Title: LTA3 Dihydrolipoyllysine-residue acetyltransferase component 1 of pyruvate dehydrogenase complex, mitochondrial in Arabidopsis thaliana

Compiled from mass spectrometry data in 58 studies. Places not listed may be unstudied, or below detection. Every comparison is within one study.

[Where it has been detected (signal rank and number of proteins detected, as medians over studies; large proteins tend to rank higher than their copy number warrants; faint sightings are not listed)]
mature pollen; rank 490 of 3700 (1 study)
cell suspension culture; rank 560 of 4800 (1 study)
cultured cells; rank 690 of 3500 (3 studies, 340 to 1100)
root; rank 1100 of 5700 (6 studies, 730 to 3800)
leaf epidermis (Arabidopsis thaliana with Fusarium graminearum); rank 910 of 3600 (1 study)
whole plant; rank 1200 of 4600 (5 studies, 650 to 2500)
leaf epidermis; rank 1100 of 3700 (1 study)
seedling; rank 1200 of 4300 (17 studies, middle half 1100 to 1600)
leaf trichomes; rank 630 of 940 (1 study)
leaf; rank 1300 of 3100 (8 studies, middle half 1200 to 1400)
seed; rank 2100 of 7800 (1 study)
seedling (Arabidopsis thaliana with Actinacidiphila cocklensis); rank 1200 of 2400 (1 study)
seedling (Arabidopsis thaliana with Actinacidiphila bryophytorum); rank 1200 of 2400 (1 study)
dry seed; rank 1500 of 2800 (1 study)
shoot; rank 2000 of 4400 (5 studies, 1800 to 4100)
rosette; rank 2300 of 3800 (3 studies, 1400 to 3600)

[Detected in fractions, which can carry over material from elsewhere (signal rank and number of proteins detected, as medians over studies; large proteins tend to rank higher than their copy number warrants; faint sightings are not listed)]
cultured cells, clathrin-coated vesicles; rank 180 of 3400 (1 study)
pollen, mitochondria; rank 120 of 880 (1 study)
cell suspension culture, soluble fraction; rank 520 of 6000 (1 study)
root, plasma membrane; rank 880 of 4800 (1 study)
leaf, membranes; rank 750 of 2600 (1 study)
chloroplasts; rank 1100 of 3700 (1 study)

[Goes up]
pNHP1 line vs wild type — leaves of 28-day-old Arabidopsis thaliana plants — 1.6-fold (n=3)
Cvi-0 vs Col-0, imbibed seeds, monosomal fraction — seeds of Arabidopsis thaliana accession Cvi-0 vs seeds of Arabidopsis thaliana accession Col-0 — 1.9-fold (n=3)
Cvi-0 vs Col-0, imbibed seeds, polysomal fraction — seeds of Arabidopsis thaliana accession Cvi-0 vs seeds of Arabidopsis thaliana accession Col-0 — 2.3-fold (n=3)
var1-1 mutant vs wild type, under cold stress at 12 °C — whole Arabidopsis thaliana plants — 2.4-fold (n=3)
nitrogen starvation vs control with nitrogen — Arabidopsis thaliana Col-0 plants — 1.6-fold (n=4)

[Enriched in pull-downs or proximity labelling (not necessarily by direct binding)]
IMTACT affinity-purified vs crude mitochondrial fraction, flower buds — mitochondria from flower buds of Arabidopsis thaliana expressing the IMTACT construct — 1.8-fold (n=4)
mtIF3-HA pull-down vs wild-type control pull-down — anti-HA pull-downs from mitochondria purified from Arabidopsis thaliana — 9.1-fold (n=2)
MTF BirA mitochondrial pull-down vs wild-type control pull-down — streptavidin pull-downs of mitochondria from Arabidopsis thaliana root cell cultures — 2.5-fold (n=3)
mRACE pull-down of MTF-labelled mitochondria vs wild-type negative control, root cultures — mRACE affinity purifications from Arabidopsis thaliana root cultures — 2.3-fold (n=3)
Turbo-FMT pull-down vs Turbo-YFP pull-down — streptavidin pull-downs of biotinylated proteins from Arabidopsis thaliana seedlings — quantified only in Turbo-FMT (n=3)